Title: trxA (Thioredoxin) in Bordetella pertussis

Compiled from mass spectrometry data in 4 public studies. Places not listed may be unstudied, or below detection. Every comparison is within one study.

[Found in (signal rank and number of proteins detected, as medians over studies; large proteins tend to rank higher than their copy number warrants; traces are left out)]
cultured cells	rank 38 of 1500 (4 studies, 23 to 82)

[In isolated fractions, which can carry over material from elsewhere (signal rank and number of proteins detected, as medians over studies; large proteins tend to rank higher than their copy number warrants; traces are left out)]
cultured cells, culture medium	rank 40 of 710 (1 study)

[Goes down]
iron-depleted vs iron-replete medium, hfq mutant — Bordetella pertussis Tohama I cultured in Steiner-Scholte medium — 2.4x (n=4)